# Macaca mulatta A0A1D5QE93, VWFD domain-containing protein

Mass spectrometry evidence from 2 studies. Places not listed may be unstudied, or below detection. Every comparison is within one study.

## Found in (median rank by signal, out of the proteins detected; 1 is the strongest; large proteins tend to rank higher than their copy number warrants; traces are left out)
* cecum	rank 280 of 6500 (1 study)
* ileocecum	rank 510 of 5300 (1 study)
* duodenum	rank 830 of 5900 (1 study)

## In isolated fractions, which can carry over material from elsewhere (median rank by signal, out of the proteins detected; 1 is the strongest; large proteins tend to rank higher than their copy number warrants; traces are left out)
* amniotic fluid, depleted of abundant proteins	rank 170 of 1300 (1 study)

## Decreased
* albumin-depleted amniotic fluid from pregnant rhesus macaques | gestation day 110 vs day 85 | 3.9-fold (n=7)
* albumin-depleted amniotic fluid from pregnant rhesus macaques | gestation day 135 vs day 85 | 3.4-fold (n=7)